## MARK2, Serine/threonine-protein kinase MARK2, Homo sapiens (entries 1 to 244 of 734)

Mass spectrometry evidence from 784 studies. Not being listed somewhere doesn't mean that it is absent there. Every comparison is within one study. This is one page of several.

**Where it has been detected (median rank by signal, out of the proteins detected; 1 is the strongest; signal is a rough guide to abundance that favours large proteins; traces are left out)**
NCI-H1568 cells — rank 720 of 7200 (1 study)
D283 Med cells — rank 1100 of 9600 (1 study)
VCaP cells — rank 1000 of 6300 (2 studies, 960 to 1100)
dorsolateral prefrontal cortex — rank 710 of 2800 (1 study)
JJN-3 cells — rank 1300 of 8400 (1 study)
MAST109 cells — rank 1400 of 8700 (1 study)
LNCaP AI cells — rank 1200 of 6700 (1 study)
NCI-H929 cells — rank 1400 of 8500 (1 study)
KCNR cells — rank 1400 of 8700 (1 study)
premotor cortex — rank 950 of 3700 (1 study)
bronchial epithelial cells (Homo sapiens with Severe acute respiratory syndrome coronavirus 2) — rank 1200 of 5400 (1 study)
BT-20 cells — rank 1500 of 8100 (1 study)
LS1034 cells — rank 1400 of 7900 (1 study)
Panc 10.05 cells — rank 1200 of 5500 (1 study)
pleura — rank 1200 of 5500 (1 study)
Mast97 cells — rank 1600 of 8700 (1 study)
bronchial epithelial cells — rank 1200 of 5500 (1 study)
urothelial cells (Homo sapiens with BK polyomavirus) — rank 1500 of 7500 (1 study)
KM12L4a cells — rank 1300 of 5600 (1 study)
bronchial epithelial cells (Homo sapiens with Severe acute respiratory syndrome-related coronavirus) — rank 1300 of 5400 (1 study)
NALM-6 cells — rank 1600 of 8100 (1 study)
induced neurons — rank 1500 of 7600 (3 studies, 1300 to 2500)
temporal cortex — rank 1200 of 4800 (2 studies, 770 to 1600)
middle temporal gyrus — rank 1000 of 3200 (1 study)
prefrontal cortex — rank 1600 of 8500 (1 study)
KM12 cells — rank 1300 of 5500 (2 studies, 760 to 1900)
TT cells — rank 1600 of 8100 (1 study)
urothelial cells — rank 1600 of 7500 (1 study)
HaCaT cells — rank 1500 of 7100 (4 studies, 1200 to 3000)
sensorimotor cortex — rank 1100 of 3200 (1 study)
HEL cells — rank 1400 of 5500 (1 study)
OCI-Ly1 cells — rank 1700 of 7900 (1 study)
luminal progenitor cells — rank 1500 of 5800 (1 study)
VL-17A cells — rank 1500 of 6100 (1 study)
SK-BR-3 cells — rank 1500 of 5700 (2 studies, 920 to 2100)
white matter — rank 1400 of 4700 (2 studies, 1100 to 1600)
HaCaT cells (Homo sapiens with Human alphaherpesvirus 1) — rank 1500 of 5800 (1 study)
MDA-MB-468 cells — rank 1600 of 6200 (4 studies, 990 to 2000)
N/TERT-1 keratinocytes — rank 1700 of 6900 (1 study)
ovarian clear cell carcinoma cells — rank 1600 of 6100 (1 study)
OE33 cells — rank 1400 of 4600 (2 studies)
blood neutrophils — rank 1300 of 3900 (8 studies, middle half 1100 to 1500)
Hep3B2.1-7 cells — rank 1800 of 6600 (1 study)
BE(2)-C cells — rank 1900 of 7400 (1 study)
hippocampus — rank 1400 of 4100 (2 studies, 1200 to 1600)
SCC61 cells — rank 1300 of 3300 (1 study)
MFM223 and MDA-MB-231 cells — rank 1800 of 6900 (1 study)
SNU-423 cells — rank 1800 of 6600 (1 study)
SK-N-BE(2) cells (Homo sapiens with Human alphaherpesvirus 3) — rank 1700 of 5600 (1 study)
LS180 cells — rank 2300 of 11000 (1 study)
prostate cancer organoids — rank 1900 of 7100 (1 study)
iPSC-derived dopaminergic neurons — rank 2100 of 8800 (1 study)
THP-1 macrophages (Homo sapiens with Vaccinia virus) — rank 1900 of 7200 (1 study)
SCC13 cells — rank 1500 of 4400 (1 study)
kidney tubular epithelial cells — rank 2200 of 9200 (1 study)
renal proximal tubular epithelial cells (Homo sapiens with BK polyomavirus) — rank 2000 of 7500 (1 study)
renal proximal tubular epithelial cells — rank 2000 of 7500 (1 study)
stem cell-derived cerebral organoids — rank 1700 of 5600 (1 study)
KBM-7 cells — rank 2000 of 7500 (1 study)
esophagus — rank 1600 of 4600 (4 studies, 1200 to 2500)
perirhinal cortex — rank 1600 of 4900 (1 study)
GP2d cells — rank 1800 of 6200 (1 study)
Ishikawa cells — rank 1900 of 6800 (1 study)
cerebral cortex — rank 1700 of 5500 (5 studies, 1600 to 2700)
cultured cancer cells — rank 2100 of 8300 (1 study)
EBC-1 cells — rank 2000 of 7100 (1 study)
enteroids — rank 1900 of 6300 (1 study)
neutrophils — rank 1300 of 3100 (4 studies, 950 to 1800)
entorhinal cortex — rank 1700 of 4800 (1 study)
B cells — rank 1700 of 4900 (2 studies, 1300 to 2000)
colon goblet cells — rank 2000 of 6800 (1 study)
giant cell tumor of bone cells — rank 2000 of 7000 (1 study)
TIG-3 cells — rank 2000 of 6700 (1 study)
peripheral blood mononuclear cells — rank 1900 of 6300 (3 studies, 1200 to 3100)
iPSC-derived microglia — rank 2000 of 6700 (2 studies, 990 to 3000)
PNT1A cells — rank 1800 of 5300 (1 study)
tumor — rank 1900 of 6200 (1 study)
PSN1 cells — rank 2300 of 8900 (1 study)
mesenchymal stem cells — rank 2100 of 6900 (2 studies, 2000 to 2100)
CD34+ hematopoietic stem/progenitor cells — rank 2100 of 7000 (1 study)
HBEC3-KT cells — rank 1700 of 4600 (1 study)
hippocampal graft (Homo sapiens with Mus musculus) — rank 2200 of 7600 (1 study)
THP-1 cells (Homo sapiens with Mycobacterium marinum) — rank 1400 of 3100 (1 study)
SQ20B cells — rank 1400 of 3200 (1 study)
SK-N-BE(2) cells — rank 2000 of 6600 (2 studies, 1900 to 2200)
H1792 cells — rank 1400 of 2900 (1 study)
colon organoids — rank 1900 of 5400 (2 studies, 1600 to 2200)
H441 cells — rank 2200 of 7700 (2 studies, 1500 to 3000)
JSQ-3 cells — rank 1500 of 3300 (1 study)
skin-derived mast cells — rank 1700 of 4100 (1 study)
AsPC-1 cells — rank 1900 of 5300 (2 studies, 1800 to 2000)
HEK293T cells (Homo sapiens with Severe acute respiratory syndrome coronavirus 2) — rank 1900 of 5200 (1 study)
A673 cells — rank 2000 of 5900 (2 studies, 1500 to 2600)
cortical organoids — rank 2000 of 5400 (2 studies, 1300 to 2700)
osteosarcoma cells — rank 2200 of 7100 (1 study)
KM12C cells — rank 2200 of 6800 (1 study)
KM12SM cells — rank 2200 of 6700 (1 study)
brain — rank 1800 of 4500 (4 studies, 1600 to 3100)
HPAC cells — rank 2100 of 6100 (1 study)
NCI-H660 cells — rank 2700 of 9500 (1 study)
HT-1080 cells — rank 2500 of 8200 (3 studies, 1800 to 3000)
occipital artery — rank 1800 of 4200 (1 study)
cerebral organoids — rank 2400 of 7200 (4 studies, 2200 to 5100)
iPSC-derived neurons — rank 2300 of 6900 (5 studies, 960 to 3000)
bone marrow mesenchymal stem cells — rank 2300 of 7100 (1 study)
1321N1 cells — rank 2900 of 11000 (1 study)
NB1 cells — rank 2600 of 8300 (2 studies, 1500 to 3600)
embryonic stem cells — rank 2400 of 7200 (5 studies, 1900 to 3300)
skin fibroblasts — rank 1800 of 4100 (3 studies, 1700 to 3200)
K029A cells — rank 2300 of 6600 (1 study)
N/TERT keratinocytes — rank 1900 of 4700 (1 study)
KG-1a cells — rank 2200 of 6000 (1 study)
GAMG cells — rank 2400 of 7400 (1 study)
OVCAR-8 cells — rank 2300 of 6300 (2 studies, 1800 to 2700)
intermediate monocytes — rank 1800 of 4100 (1 study)
bone marrow plasma cells — rank 2200 of 5900 (1 study)
gastric cancer cell lines — rank 2500 of 7500 (1 study)
BT-474 cells — rank 2200 of 5800 (4 studies, 1400 to 2800)
THP-1 cells (Homo sapiens with Semliki Forest virus) — rank 2000 of 4900 (1 study)
HT-29 cells — rank 2400 of 7100 (6 studies, 1400 to 3200)
Ewing sarcoma xenograft tumors (Homo sapiens with Mus musculus) — rank 2100 of 5600 (1 study)
Merkel cell carcinoma xenograft tumor (Homo sapiens with Mus musculus) — rank 3000 of 11000 (1 study)
SU.86.86 cells — rank 2600 of 7900 (1 study)
intestinal organoid monolayers (Homo sapiens with microbial community) — rank 2300 of 6300 (1 study)
cardiac organoids — rank 2100 of 5200 (2 studies, 1900 to 2300)
Flp-In T-REx 293 cells — rank 2600 of 8300 (1 study)
metastatic pancreatic ductal adenocarcinoma tumor — rank 2400 of 7000 (1 study)
retinal pigment epithelium — rank 2500 of 7100 (1 study)
AC16 cells (Homo sapiens with Severe acute respiratory syndrome coronavirus 2) — rank 1900 of 4400 (1 study)
Caco-2 cells (Homo sapiens with Severe acute respiratory syndrome coronavirus 2) — rank 2100 of 5200 (3 studies, 1500 to 3200)
skin organoid epidermis — rank 2500 of 7100 (1 study)
OECM-1 cells — rank 2400 of 6700 (1 study)
kidney cortex — rank 2300 of 6200 (1 study)
transplanted colon organoids — rank 2000 of 4700 (1 study)
BT-549 cells — rank 2500 of 7200 (2 studies, 2100 to 3000)
temporal lobe — rank 1800 of 3800 (1 study)
pluripotent stem cells — rank 2300 of 5600 (1 study)
fibroblasts (Homo sapiens with Murine respirovirus) — rank 2600 of 7300 (1 study)
iPSC-derived neural cells — rank 2700 of 8300 (1 study)
Ewing sarcoma cells — rank 2600 of 7300 (1 study)
HFFF2 cells (Homo sapiens with Human betaherpesvirus 5) — rank 2500 of 6800 (1 study)
HD-MB03 cells — rank 2000 of 4300 (2 studies, 1500 to 2500)
lung — rank 2700 of 7800 (2 studies, 2200 to 3100)
midbrain organoids — rank 2400 of 6300 (1 study)
Caco-2 cells — rank 2400 of 6000 (4 studies, 1300 to 4400)
ARPE-19 cells — rank 2500 of 6600 (2 studies, 2300 to 2600)
MCF7 and T47D cells — rank 2600 of 7400 (1 study)
SW1990 cells — rank 2600 of 7000 (1 study)
ovarian tumor — rank 2600 of 7300 (3 studies, 2000 to 3200)
HLE-B3 cells — rank 2100 of 4600 (1 study)
fibroblasts — rank 2600 of 7300 (3 studies, 2300 to 3200)
T cells — rank 2100 of 4800 (4 studies, 1200 to 2500)
SK-MEL-28 cells — rank 3200 of 11000 (1 study)
MRC-5 cells (Homo sapiens with Simian adenovirus Y25 with Severe acute respiratory syndrome coronavirus 2) — rank 2400 of 5900 (1 study)
MCF-7 cells — rank 2500 of 6400 (19 studies, middle half 2000 to 2800)
small airway — rank 1600 of 2600 (1 study)
MDA-MB-231 cells — rank 2300 of 5600 (23 studies, middle half 2000 to 2800)
SW620 cells — rank 2600 of 6800 (3 studies, 2200 to 3400)
iPSC-derived cardiac cells — rank 2600 of 6800 (1 study)
SaOS-2 cells — rank 2600 of 7000 (1 study)
A549 cells — rank 2600 of 7200 (19 studies, middle half 2400 to 3400)
2-cell embryo — rank 2400 of 6100 (1 study)
memory T cells — rank 2300 of 5500 (1 study)
iPSC-derived retinal pigment epithelium — rank 2700 of 7600 (1 study)
MRC-5 cells — rank 2400 of 5900 (1 study)
temporal artery — rank 2000 of 4200 (1 study)
organotypic epidermis — rank 2600 of 6700 (1 study)
limbal epithelial stem cells — rank 2000 of 4100 (1 study)
HEK293A cells — rank 2100 of 4400 (1 study)
pancreatic tumor epithelium — rank 1800 of 3200 (1 study)
MOLT-4 cells — rank 2400 of 5600 (2 studies, 2300 to 2400)
cancer cell lines — rank 2700 of 6900 (2 studies, 1500 to 3800)
RPTEC/TERT1 cells — rank 2000 of 4000 (1 study)
keratinocytes — rank 2100 of 4200 (3 studies, 1300 to 2400)
tear fluid — rank 1800 of 3200 (2 studies, 1800 to 1900)
colorectal cancer organoids — rank 2600 of 6300 (2 studies, 2200 to 2900)
naive T cells — rank 2400 of 5400 (1 study)
U-87 MG cells — rank 2800 of 7400 (3 studies, 1700 to 3600)
platelets — rank 1900 of 3500 (3 studies, 1800 to 1900)
SW480 cells — rank 2700 of 6900 (7 studies, 1700 to 3500)
293T cells (Homo sapiens with Severe acute respiratory syndrome coronavirus 2) — rank 2800 of 7600 (1 study)
dentate gyrus — rank 2300 of 4900 (1 study)
KG-1 cells — rank 2500 of 6000 (1 study)
LM2 cells — rank 2800 of 7400 (1 study)
low-grade serous ovarian carcinoma cell lines — rank 2400 of 5500 (1 study)
293T cells — rank 2800 of 7600 (1 study)
DLD-1 cells — rank 2900 of 7800 (4 studies, 2500 to 3300)
SKOV3-IP1 cells — rank 2600 of 6300 (1 study)
Huh7 cells (Homo sapiens with MERS coronavirus) — rank 2700 of 6900 (1 study)
KYSE-270 cells — rank 3000 of 8300 (1 study)
OPM-2 cells — rank 3000 of 8100 (1 study)
A549-ACE2 cells — rank 2500 of 5700 (3 studies, 2400 to 3000)
bladder cancer cell lines — rank 2300 of 4900 (1 study)
NT2-D1 cells — rank 2300 of 4800 (1 study)
SH-SY5Y cells — rank 2900 of 8000 (10 studies, middle half 2500 to 3800)
osteoblasts — rank 2800 of 7100 (1 study)
myotubes — rank 2300 of 4800 (1 study)
A549-ACE2 cells (Homo sapiens with Severe acute respiratory syndrome-related coronavirus) — rank 2500 of 5700 (1 study)
LX-2 cells — rank 2800 of 7300 (2 studies, 2300 to 3400)
colon — rank 2200 of 4400 (5 studies, 1200 to 3100)
OKF6/TERT1 cells — rank 2100 of 4100 (1 study)
breast — rank 2200 of 4200 (2 studies, 1700 to 2600)
Ramos cells — rank 2700 of 6600 (3 studies, 1600 to 3000)
pancreatic tumor — rank 3000 of 8200 (2 studies, 2700 to 3400)
breast tumor — rank 2200 of 4500 (4 studies, 1800 to 2700)
MCF10A cells — rank 2700 of 6800 (6 studies, 2000 to 3500)
cortical plate — rank 1700 of 2600 (1 study)
induced pluripotent stem cells — rank 3000 of 7800 (13 studies, middle half 2000 to 3400)
skin mast cells — rank 1800 of 2900 (1 study)
HEK293 cells — rank 2800 of 7100 (28 studies, middle half 1900 to 3600)
Huh7 cells (Homo sapiens with Severe acute respiratory syndrome coronavirus 2) — rank 2600 of 5900 (2 studies, 2100 to 3100)
UM-UC-3 cells — rank 2400 of 5200 (1 study)
KMS-34 cells — rank 2300 of 4700 (1 study)
HFF-1 cells — rank 2900 of 7200 (2 studies)
HFFF-TERT fibroblasts (Homo sapiens with Human betaherpesvirus 5) — rank 2800 of 7000 (2 studies, 2700 to 3000)
jejunal enterocytes — rank 2700 of 6200 (1 study)
A549-hACE2 cells (Homo sapiens with Severe acute respiratory syndrome coronavirus 2) — rank 2800 of 6700 (1 study)
Capan-2 cells — rank 2400 of 4900 (1 study)
colon mucosa — rank 2300 of 4600 (2 studies, 2100 to 2500)
HAP1 cells — rank 2900 of 7100 (7 studies, 1700 to 4400)
colorectal tumor — rank 3100 of 8000 (2 studies, 2300 to 3900)
A549-ACE2 cells (Homo sapiens with Severe acute respiratory syndrome coronavirus 2) — rank 2600 of 5700 (3 studies, 2500 to 3000)
pluripotent stem cell-derived neurons — rank 2200 of 4100 (1 study)
testis — rank 2600 of 5700 (1 study)
COR-L24 cells — rank 3200 of 8500 (1 study)
HCT116 cells — rank 2700 of 6300 (21 studies, middle half 2300 to 3000)
A549-hACE2 cells — rank 2800 of 6700 (1 study)
SKM-1 cells — rank 2700 of 6000 (1 study)
medulloblastoma tumor — rank 3100 of 8300 (1 study)
HEK293T cells — rank 2600 of 5700 (34 studies, middle half 2400 to 3300)
HPAF-II cells — rank 2400 of 4900 (1 study)
A549 cells (Homo sapiens with Influenza A virus) — rank 2900 of 7100 (4 studies, 2300 to 3500)
kidney tubulointerstitium — rank 2900 of 6800 (1 study)
intestinal epithelial cell monolayers — rank 2600 of 5500 (1 study)
SUM159PT cells — rank 2700 of 6000 (4 studies, 1700 to 3400)
occipital cortex — rank 2200 of 3800 (1 study)
glioblastoma tumor — rank 2000 of 3100 (1 study)
sputum — rank 1800 of 2600 (1 study)
iPSC-derived cardioids — rank 2400 of 4600 (1 study)
HCT-15 cells — rank 2600 of 5400 (1 study)
BJ-5ta cells — rank 2800 of 6400 (1 study)
JeKo-1 cells — rank 2600 of 5500 (1 study)
SET-2 cells — rank 2700 of 5900 (1 study)
T47D cells — rank 2700 of 5700 (4 studies, 2300 to 3100)